Title: TGGT1_261230, ankyrin repeat-containing protein, Toxoplasma gondii

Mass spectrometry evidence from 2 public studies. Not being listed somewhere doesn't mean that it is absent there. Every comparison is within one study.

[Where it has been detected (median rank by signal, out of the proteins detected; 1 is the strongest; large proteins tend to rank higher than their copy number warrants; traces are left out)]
- tachyzoites	rank 2900 of 5300 (1 study)

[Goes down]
- iron depletion (deferoxamine) vs control [Toxoplasma gondii GT1 tachyzoites purified from infected human foreskin fibroblast cultures]: 3.5x (n=3)
- 1% oxygen vs 21% oxygen, in parasites with wild-type TgPRO [Toxoplasma gondii tachyzoites (RH dKU80 background) complemented with TgPRO, grown in human fibroblasts and isolated]: 1.3x (n=3)